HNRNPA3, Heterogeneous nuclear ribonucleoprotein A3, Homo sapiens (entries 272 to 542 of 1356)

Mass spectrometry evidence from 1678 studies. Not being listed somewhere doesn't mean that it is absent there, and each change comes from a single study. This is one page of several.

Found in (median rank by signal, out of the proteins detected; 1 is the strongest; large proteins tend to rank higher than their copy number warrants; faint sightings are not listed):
- OE33 cells  rank 160 of 4600 (2 studies)
- transplanted colon organoids  rank 160 of 4700 (1 study)
- H460 cells  rank 160 of 4800 (2 studies, 130 to 200)
- hematopoietic stem cells  rank 140 of 3500 (1 study)
- JHOC-5 cells  rank 200 of 6900 (2 studies, 93 to 310)
- SW620 cells  rank 170 of 5000 (6 studies, 44 to 220)
- LUHMES cells  rank 170 of 4700 (2 studies, 120 to 210)
- HPDE cells  rank 120 of 2500 (1 study)
- neuroblastoma cells  rank 98 of 1600 (3 studies, 43 to 110)
- induced neurons  rank 190 of 5900 (5 studies, 82 to 800)
- dermal lymphatic endothelial cells  rank 170 of 4600 (1 study)
- Caco-2 cells  rank 170 of 4500 (7 studies, 93 to 1400)
- HPNE cells  rank 180 of 4900 (1 study)
- MM.1S cells  rank 190 of 5600 (8 studies, middle half 160 to 240)
- HPAF-II cells  rank 160 of 3800 (2 studies, 98 to 210)
- MIA PaCa-2 cells  rank 180 of 5100 (13 studies, middle half 160 to 280)
- UM-UC-3 cells  rank 160 of 4100 (2 studies, 160 to 170)
- EA.hy926 cells  rank 230 of 7900 (2 studies, 150 to 300)
- activated CD4+ T cells  rank 150 of 3400 (1 study)
- stem cell-derived islets  rank 180 of 4700 (1 study)
- AC16 cells  rank 210 of 6500 (2 studies, 170 to 240)
- MEG-01 cells  rank 220 of 7300 (2 studies, 91 to 350)
- NCI-H660 cells  rank 250 of 9500 (1 study)
- iPSC-derived microglia  rank 180 of 4800 (4 studies, 100 to 510)
- SNU-387 cells  rank 210 of 6300 (2 studies, 190 to 220)
- bronchial epithelial cells (Homo sapiens with Severe acute respiratory syndrome-related coronavirus)  rank 190 of 5400 (1 study)
- differentiated neurons  rank 150 of 3200 (1 study)
- tumor pericytes  rank 190 of 5600 (1 study)
- HFFF-TERT fibroblasts (Homo sapiens with Human betaherpesvirus 5)  rank 220 of 7000 (2 studies, 130 to 300)
- renal proximal tubular epithelial cells (Homo sapiens with BK polyomavirus)  rank 230 of 7500 (1 study)
- low-density neutrophils  rank 150 of 3200 (1 study)
- BT-20 cells  rank 200 of 6000 (2 studies, 98 to 310)
- renal proximal tubular epithelial cells  rank 230 of 7500 (1 study)
- H1688 cells  rank 120 of 2200 (1 study)
- bone marrow  rank 160 of 3800 (2 studies, 140 to 190)
- bronchial epithelial cells (Homo sapiens with Severe acute respiratory syndrome coronavirus 2)  rank 200 of 5400 (1 study)
- HK-2 cells  rank 180 of 4600 (2 studies, 91 to 270)
- lentoid bodies  rank 250 of 8700 (1 study)
- cardiac endothelial cells  rank 250 of 8400 (1 study)
- metastatic tumor  rank 120 of 2100 (1 study)
- CD4+ CAR-T cells  rank 190 of 5100 (1 study)
- Ewing sarcoma xenograft tumors (Homo sapiens with Mus musculus)  rank 200 of 5600 (1 study)
- iPSC-derived cortical neurons  rank 200 of 5500 (2 studies, 130 to 280)
- VL-17A cells  rank 210 of 6100 (1 study)
- HUVEC  rank 210 of 6000 (7 studies, 150 to 840)
- lung tumor  rank 190 of 4700 (5 studies, 87 to 840)
- glioblastoma stem cells  rank 150 of 2900 (2 studies, 140 to 160)
- LN-18 cells  rank 130 of 2300 (1 study)
- 2102Ep cells  rank 160 of 3200 (1 study)
- brain endothelial cells  rank 250 of 8500 (1 study)
- SW480 cells  rank 220 of 6500 (9 studies, middle half 220 to 310)
- SUP-T1 cells  rank 140 of 2700 (2 studies, 110 to 180)
- KM12C cells  rank 230 of 6800 (1 study)
- SK-N-BE(2)-C cells  rank 190 of 4700 (1 study)
- PC-3 and PC-3M cells  rank 140 of 2600 (1 study)
- AMO-1 cells  rank 180 of 3900 (2 studies, 160 to 200)
- BT-549 cells  rank 220 of 5900 (4 studies, 130 to 330)
- hCMEC/D3 cells  rank 210 of 5500 (2 studies)
- hepatic stellate cells  rank 230 of 6400 (1 study)
- MOLM-13 cells  rank 200 of 4800 (4 studies, 110 to 230)
- aortic smooth muscle cells  rank 210 of 5300 (1 study)
- pancreatic β-like cell spheroids  rank 140 of 2400 (1 study)
- internal thoracic artery endothelial cells  rank 160 of 3000 (1 study)
- A431 cells  rank 220 of 6200 (4 studies, 130 to 420)
- kidney endothelial cells  rank 270 of 8500 (1 study)
- iPSC-derived endothelial cells  rank 240 of 6700 (1 study)
- LM3 cells  rank 210 of 5300 (1 study)
- IGROV1 cells  rank 210 of 5200 (1 study)
- fibroblasts (Homo sapiens with human cytomegalovirus)  rank 240 of 6600 (1 study)
- low-grade serous ovarian carcinoma cell lines  rank 220 of 5500 (1 study)
- QH cells  rank 170 of 3500 (1 study)
- Flp-In 293 cells  rank 260 of 7700 (1 study)
- breast tumor  rank 170 of 3200 (9 studies, middle half 120 to 250)
- PSN1 cells  rank 280 of 8900 (1 study)
- Panc-1 cells  rank 220 of 5300 (9 studies, middle half 170 to 270)
- IMR-90 cells  rank 260 of 7500 (1 study)
- organotypic epidermis  rank 240 of 6700 (1 study)
- T47D cells  rank 190 of 4300 (8 studies, middle half 170 to 380)
- AsPC-1 cells  rank 190 of 4000 (3 studies, 110 to 610)
- lung endothelial cells  rank 280 of 8500 (1 study)
- Hs 766T cells  rank 150 of 2400 (2 studies, 140 to 160)
- AML cells  rank 230 of 5800 (4 studies, 36 to 330)
- H1944 cells  rank 160 of 2700 (1 study)
- liver endothelial cells  rank 280 of 8400 (1 study)
- HCCLM3 cells  rank 230 of 5800 (1 study)
- endothelial colony forming cells  rank 280 of 8300 (1 study)
- ABC-1 cells  rank 180 of 3300 (1 study)
- MDA-MB-468 cells  rank 230 of 5600 (5 studies, 72 to 590)
- valve interstitial cells  rank 270 of 7600 (1 study)
- U251 cells  rank 230 of 5400 (3 studies, 160 to 370)
- paraganglioma  rank 180 of 3500 (1 study)
- umbilical vein endothelial cells  rank 200 of 4100 (6 studies, 46 to 240)
- HFF-1 cells (Homo sapiens with Monkeypox virus)  rank 170 of 3000 (1 study)
- skin tumor  rank 180 of 3500 (2 studies, 61 to 300)
- iPSC-derived midbrain dopaminergic neurons  rank 250 of 6800 (2 studies, 140 to 360)
- QBI-293 cells  rank 260 of 7000 (1 study)
- SK-OV-3 cells  rank 180 of 3400 (6 studies, 57 to 620)
- A549-ACE2 cells (Homo sapiens with Severe acute respiratory syndrome coronavirus 2)  rank 240 of 5700 (3 studies, 160 to 640)
- T cells  rank 190 of 3700 (7 studies, 58 to 570)
- B cells  rank 170 of 2900 (3 studies, 72 to 1100)
- ME-1 cells  rank 240 of 5800 (1 study)
- HFFF-TERT fibroblasts (Homo sapiens with Vaccinia virus)  rank 260 of 6900 (2 studies, 210 to 320)
- HFFF-TERT fibroblasts  rank 260 of 6900 (2 studies, 220 to 300)
- HL-60 cells  rank 210 of 4600 (6 studies, 130 to 310)
- BPH1 cells  rank 130 of 1600 (1 study)
- monocytes  rank 170 of 2900 (4 studies, 130 to 900)
- Hs 578T cells  rank 240 of 5800 (1 study)
- HLE-B3 cells  rank 220 of 4600 (1 study)
- A549-ACE2 cells (Homo sapiens with Severe acute respiratory syndrome-related coronavirus)  rank 240 of 5700 (1 study)
- ChiPS4 cells  rank 200 of 3900 (1 study)
- NT2-D1 cells  rank 220 of 4800 (1 study)
- SUM159PT cells  rank 240 of 5600 (6 studies, 180 to 620)
- NCH82 cells  rank 160 of 2600 (1 study)
- oral squamous cell carcinoma  rank 220 of 4600 (1 study)
- Purkinje cells  rank 190 of 3400 (1 study)
- BEAS-2B cells  rank 160 of 2500 (3 studies, 120 to 450)
- PL45 cells  rank 160 of 2500 (1 study)
- urothelial cells  rank 280 of 7500 (1 study)
- UPMM3 cells  rank 190 of 3200 (1 study)
- iPSC-derived neural cells  rank 300 of 8300 (1 study)
- blood outgrowth endothelial cells  rank 300 of 8300 (1 study)
- hippocampal graft (Homo sapiens with Mus musculus)  rank 290 of 7600 (1 study)
- urothelial cells (Homo sapiens with BK polyomavirus)  rank 290 of 7500 (1 study)
- Caki-2 cells  rank 150 of 2100 (2 studies, 130 to 170)
- KM12 cells  rank 250 of 5500 (2 studies, 200 to 290)
- A549 cells (Homo sapiens with Severe acute respiratory syndrome coronavirus 2)  rank 210 of 4100 (4 studies, 150 to 240)
- HaCaT cells (Homo sapiens with Human alphaherpesvirus 1)  rank 250 of 5800 (1 study)
- A2780 cells  rank 260 of 6100 (4 studies, 170 to 260)
- AC16 cells (Homo sapiens with Severe acute respiratory syndrome coronavirus 2)  rank 220 of 4400 (1 study)
- KM12L4a cells  rank 250 of 5600 (1 study)
- bronchial epithelial cells  rank 230 of 4600 (2 studies, 210 to 240)
- SUIT-2 cells  rank 160 of 2300 (2 studies, 120 to 200)
- A549 cells  rank 260 of 6200 (31 studies, middle half 220 to 370)
- skin-derived mast cells  rank 220 of 4100 (1 study)
- BJ fibroblasts  rank 170 of 2500 (1 study)
- WM-266-4 cells  rank 170 of 2500 (1 study)
- NB4 cells  rank 240 of 4900 (2 studies, 210 to 260)
- myospheres  rank 170 of 2500 (1 study)
- exocrine pancreas  rank 260 of 5800 (2 studies, 160 to 350)
- PANC-1 and stellate cell co-culture  rank 160 of 2200 (1 study)
- HMEC-1 cells  rank 200 of 3300 (1 study)
- CFPAC-1 cells  rank 160 of 2200 (2 studies, 100 to 220)
- MUTZ-3 cells  rank 220 of 4200 (1 study)
- adipose-derived stem cells  rank 190 of 3100 (1 study)
- THP-1 cells (Homo sapiens with Semliki Forest virus)  rank 240 of 4900 (1 study)
- microglia  rank 290 of 7200 (1 study)
- colorectal adenoma  rank 250 of 5200 (2 studies, 180 to 310)
- C1R cells  rank 160 of 2200 (1 study)
- iPS cells  rank 200 of 3400 (5 studies, 64 to 210)
- HCC38 cells  rank 110 of 960 (1 study)
- Calu-3 cells (Homo sapiens with Severe acute respiratory syndrome coronavirus 2)  rank 300 of 7400 (4 studies, 120 to 520)
- OKF6/TERT1 cells  rank 220 of 4100 (1 study)
- A-498 cells  rank 260 of 5300 (2 studies, 150 to 370)
- JSQ-3 cells  rank 200 of 3300 (1 study)
- ES-2 cells  rank 250 of 4800 (1 study)
- BT-474 cells  rank 270 of 5800 (4 studies, 63 to 760)
- H9 embryonic stem cells  rank 240 of 4600 (1 study)
- TEX cells  rank 290 of 6800 (1 study)
- SiHa cells  rank 140 of 1400 (1 study)
- U2OS cells  rank 250 of 4800 (20 studies, middle half 160 to 510)
- SCC-25 cells  rank 200 of 3300 (1 study)
- SW1710 cells  rank 180 of 2500 (1 study)
- VCaP cells  rank 280 of 6300 (2 studies, 62 to 510)
- OE19 cells  rank 200 of 3200 (1 study)
- naive pluripotent stem cells  rank 240 of 4300 (1 study)
- meibomian gland carcinoma cells  rank 220 of 3800 (1 study)
- A549-ACE2 cells  rank 270 of 5700 (3 studies, 170 to 630)
- brain microvascular endothelial cells  rank 250 of 4900 (5 studies, 190 to 320)
- HFF-1 cells  rank 250 of 4700 (4 studies, 150 to 310)
- monocytes (Homo sapiens with Zika virus)  rank 190 of 2800 (1 study)
- coronary artery endothelial cells  rank 230 of 3900 (4 studies, 92 to 350)
- upper respiratory tract swabs (Homo sapiens with Severe acute respiratory syndrome coronavirus 2)  rank 130 of 1200 (1 study)
- cholangiocytes  rank 320 of 7500 (1 study)
- lymph node  rank 160 of 2000 (1 study)
- THP-1 macrophages  rank 210 of 3200 (11 studies, middle half 120 to 270)
- lung airway cells  rank 140 of 1500 (1 study)
- pancreatic tumor epithelium  rank 210 of 3200 (1 study)
- pancreatic stellate cells  rank 190 of 2600 (2 studies, 160 to 220)
- SK-BR-3 cells  rank 280 of 5600 (3 studies, 44 to 1300)
- H1299 cells  rank 320 of 7300 (3 studies, 290 to 1400)
- HT-29 cells  rank 320 of 7100 (6 studies, 88 to 1000)
- A673 cells  rank 290 of 5900 (2 studies, 280 to 300)
- fibroblasts  rank 280 of 5700 (6 studies, 50 to 440)
- Capan-2 cells  rank 180 of 2400 (3 studies, 150 to 240)
- HBEC3-KT cells  rank 260 of 4600 (1 study)
- cardiac fibroblasts  rank 210 of 3200 (2 studies, 170 to 260)
- colon mucosa  rank 230 of 3700 (4 studies, 220 to 300)
- MDA-MB-231 cells  rank 240 of 4100 (40 studies, middle half 190 to 340)
- ovarian carcinoma  rank 250 of 4400 (1 study)
- ARPE-19 cells  rank 310 of 6600 (2 studies, 250 to 370)
- pancreas  rank 230 of 3600 (6 studies, 110 to 390)
- menstrual blood-derived mesenchymal stem cells  rank 140 of 1300 (1 study)
- cancer cell lines  rank 320 of 6900 (2 studies, 57 to 580)
- JJN-3 cells  rank 350 of 8400 (1 study)
- SKOV3-IP1 cells  rank 310 of 6300 (1 study)
- BJ-5ta cells  rank 310 of 6400 (1 study)
- cerebellum  rank 240 of 3700 (4 studies, 100 to 310)
- ovary  rank 230 of 3600 (2 studies, 170 to 300)
- A375R cells  rank 290 of 5600 (1 study)
- MNT-1 cells  rank 300 of 5800 (2 studies, 180 to 410)
- iPSC-derived macrophages  rank 260 of 4500 (4 studies, 110 to 850)
- glioma stem cells  rank 330 of 7000 (3 studies, 57 to 490)
- THP-1 cells (Homo sapiens with Mycobacterium marinum)  rank 220 of 3100 (1 study)
- KURAMOCHI cells  rank 280 of 5100 (1 study)
- NB1 cells  rank 370 of 8300 (2 studies, 200 to 530)
- OVCAR-8 cells  rank 310 of 6000 (3 studies, 200 to 320)
- patient-derived tumoroids  rank 330 of 6600 (1 study)
- kidney tubular epithelial cells  rank 380 of 9200 (1 study)
- mesenchymal stem cells  rank 280 of 4800 (4 studies, 220 to 360)
- HEL cells  rank 300 of 5500 (1 study)
- peripheral blood mononuclear cells  rank 310 of 5900 (5 studies, 100 to 360)
- tumor-associated macrophages  rank 270 of 4700 (2 studies, 76 to 470)
- NIH:OVCAR-3 cells  rank 280 of 4900 (1 study)
- pancreatic tumor  rank 290 of 5100 (4 studies, 160 to 450)
- neural stem cells  rank 370 of 8400 (2 studies, 110 to 630)
- intracellular in epithelial cells (Pseudomonas aeruginosa with Homo sapiens)  rank 260 of 4200 (1 study)
- cytotrophoblast progenitor cells  rank 220 of 2900 (1 study)
- NCI-H1568 cells  rank 350 of 7200 (1 study)
- thyroid gland  rank 260 of 4000 (3 studies, 150 to 340)
- keratinocytes  rank 260 of 4100 (6 studies, 160 to 660)
- skin organoid epidermis  rank 350 of 7100 (1 study)
- H441 cells  rank 360 of 7600 (3 studies, 240 to 410)
- GAMG cells  rank 350 of 7000 (2 studies, 290 to 400)
- trophoblast stem cells  rank 300 of 5200 (2 studies, 190 to 400)
- Patu-T cells  rank 220 of 2800 (1 study)
- prostate cancer organoids  rank 350 of 7100 (1 study)
- cardiac microtissue  rank 240 of 3300 (1 study)
- anterior lens capsule  rank 310 of 5500 (1 study)
- circulating osteoprogenitor cells  rank 230 of 2900 (1 study)
- LNCaP cells  rank 330 of 6000 (7 studies, 65 to 770)
- dental pulp stem cells  rank 280 of 4400 (1 study)
- H1975 cells  rank 230 of 3000 (1 study)
- KMS-34 cells  rank 290 of 4700 (1 study)
- bone marrow-derived mesenchymal stromal cells  rank 110 of 650 (1 study)
- monocyte-derived dendritic cells  rank 200 of 2100 (1 study)
- articular chondrocytes  rank 270 of 4000 (2 studies, 80 to 460)
- Huh7 cells (Homo sapiens with Dengue virus)  rank 180 of 1800 (1 study)
- exocrine pancreas parenchyma  rank 210 of 2500 (1 study)
- A375 cells  rank 320 of 5500 (15 studies, middle half 240 to 450)
- endometrium  rank 270 of 4000 (1 study)
- SCC13 cells  rank 290 of 4400 (1 study)
- HCA2 fibroblasts  rank 190 of 2000 (1 study)
- colon  rank 290 of 4300 (9 studies, middle half 190 to 650)
- glioblastoma tumor  rank 240 of 3100 (1 study)
- bone marrow plasma cells  rank 310 of 4900 (2 studies, 260 to 360)
- pancreatic islets  rank 280 of 4100 (4 studies, 45 to 420)
- WI-38 cells  rank 220 of 2500 (1 study)
- epidermal keratinocytes  rank 240 of 2900 (3 studies, 150 to 310)
- HaCaT cells  rank 210 of 2300 (10 studies, middle half 180 to 270)
- tonsil  rank 260 of 3600 (2 studies, 180 to 340)
- ileum  rank 260 of 3500 (1 study)
- SF188 cells  rank 230 of 2800 (1 study)
- testis  rank 280 of 3900 (2 studies, 150 to 410)
- AGS cells  rank 330 of 5300 (3 studies, 230 to 430)
- air-liquid interface bronchial epithelial cultures (Homo sapiens with Rhinovirus C)  rank 200 of 1900 (1 study)
- lung microvascular endothelial cells  rank 310 of 4600 (1 study)
- lung alveoli  rank 190 of 1700 (1 study)
- OMM2.5 cells  rank 260 of 3400 (1 study)
- muscle-tendon tissue  rank 250 of 3000 (1 study)
- prostate  rank 230 of 2500 (5 studies, 110 to 580)
- MCF10A cells  rank 260 of 3400 (11 studies, middle half 220 to 290)
- cultured adipocytes  rank 350 of 6000 (1 study)
- colorectal tumor  rank 290 of 4000 (5 studies, 190 to 520)
- honeycomb cyst airway  rank 270 of 3500 (1 study)
- induced hepatocytes  rank 350 of 5900 (1 study)
- UPMD2 cells  rank 260 of 3200 (1 study)
- HPAC cells  rank 230 of 2400 (3 studies, 130 to 750)
- HEK293T cells (Homo sapiens with Human immunodeficiency virus 2)  rank 130 of 820 (1 study)
- CD8+ CAR-T cells  rank 370 of 6400 (1 study)
- MOLT-4 cells  rank 350 of 5600 (2 studies, 210 to 480)
- MRC-5 cells  rank 280 of 3500 (3 studies, 170 to 2200)